**Bacillus subtilis Uncharacterized protein YpjD (ypjD)**

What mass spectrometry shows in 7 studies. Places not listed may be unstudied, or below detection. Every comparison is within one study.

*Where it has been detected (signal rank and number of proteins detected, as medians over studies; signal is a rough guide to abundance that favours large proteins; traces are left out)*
* cultured cells [no. 730 of 1700 (5 studies, 580 to 830)]
* spores and germinating cells [no. 840 of 1500 (1 study)]
* pellicle biofilm [no. 1500 of 2500 (1 study)]

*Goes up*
* 3% ethanol (60 min) vs untreated, in rsbRA/rsbS stop-codon strain [Bacillus subtilis PY79 cells with stop codons in rsbRA and rsbS and deletion of other stressosome components]: 1.5-fold (n=3)

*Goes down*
* ymcA deletion vs wild type, before heat shock [Bacillus subtilis cultures grown in LB medium at 37 °C]: 4.4-fold (n=3)